Title: Zea mays PGKH_1 (Phosphoglycerate kinase)

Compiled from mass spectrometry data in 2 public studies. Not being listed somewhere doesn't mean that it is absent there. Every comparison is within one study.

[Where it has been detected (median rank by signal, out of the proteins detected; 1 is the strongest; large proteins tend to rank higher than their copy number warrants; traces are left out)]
callus; #500 of 1400 (1 study)
embryo; #720 of 1700 (1 study)
root; #2500 of 5200 (1 study)

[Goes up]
callus induced from immature embryo (one month) vs immature embryo [callus induced in culture from immature zygotic embryos of maize Tuxpeño VS-535 vs immature zygotic embryos of maize Tuxpeño VS-535]: 1.6x (n=3)
callus induced from mature embryo (one month) vs mature embryo [callus induced in culture from mature zygotic embryos of maize Tuxpeño VS-535 vs mature zygotic embryos of maize Tuxpeño VS-535]: 2x (n=3)